Hsp68 (Heat shock protein 68), Drosophila melanogaster [O97125]

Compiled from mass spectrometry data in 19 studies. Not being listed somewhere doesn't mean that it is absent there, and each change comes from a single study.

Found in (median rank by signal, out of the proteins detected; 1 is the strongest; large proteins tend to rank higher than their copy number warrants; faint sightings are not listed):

• testis; no. 26 of 5700 (1 study)
• S2 cells (Drosophila melanogaster with Cricket paralysis virus); no. 71 of 1400 (1 study)
• S2 cells; no. 78 of 1400 (1 study)
• preblastoderm embryo extract; no. 120 of 2500 (1 study)
• prepupa; no. 260 of 6900 (1 study)
• flight muscle; no. 180 of 2200 (1 study)
• S2R+ cells; no. 380 of 4200 (1 study)
• midgut; no. 310 of 1900 (2 studies, 69 to 540)
• larva; no. 1000 of 5100 (2 studies, 540 to 1500)
• head; no. 1200 of 4600 (4 studies, 340 to 2200)
• female reproductive tract; no. 1200 of 1700 (1 study)

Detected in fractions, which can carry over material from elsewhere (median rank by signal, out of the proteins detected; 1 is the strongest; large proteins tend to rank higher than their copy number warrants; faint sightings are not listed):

• L2-4 cells, chromatin; no. 62 of 3400 (1 study)
• L2-4 cells, soluble nuclear extract; no. 120 of 3800 (1 study)
• L2-4 cells, cytoplasm; no. 130 of 3300 (1 study)
• L2-4 cells, membranes; no. 160 of 3900 (1 study)
• L2-4 cells, final pellet; no. 230 of 3300 (1 study)
• S2 cells, lipid droplets; no. 1200 of 4100 (1 study)

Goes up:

• whole third instar Drosophila melanogaster larvae | POLγ exonuclease-deficient mtDNA mutator vs tamas wild-type control | 2× (n=4)

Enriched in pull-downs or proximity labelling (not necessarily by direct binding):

• NeutrAvidin pull-downs of biotinylated proteins from fat body of Drosophila melanogaster larvae 0 h after wing imaginal disc ablation | cytosolic V5-TurboID vs lacZ without TurboID | 2.5× (n=3)
• anti-FLAG pull-downs from Drosophila melanogaster S2 cells | Flag-Blanks pull-down vs untagged parental cells | quantified only in Flag-Blanks (n=3)
• GFP-trap pull-downs from Drosophila S2R+ cells | Myc-GFP-Hakai long pull-down vs Myc-GFP alone | 19× (n=2)
• GFP-trap pull-downs from Drosophila S2R+ cells | Myc-GFP-Hakai short pull-down vs Myc-GFP alone | 22× (n=2)
• streptavidin pull-downs from testes lysates of Drosophila expressing GFP nanobody-TurboID | Cmb:GFP with GFP nanobody-TurboID vs flies without Cmb:GFP | 3.3× (n=3)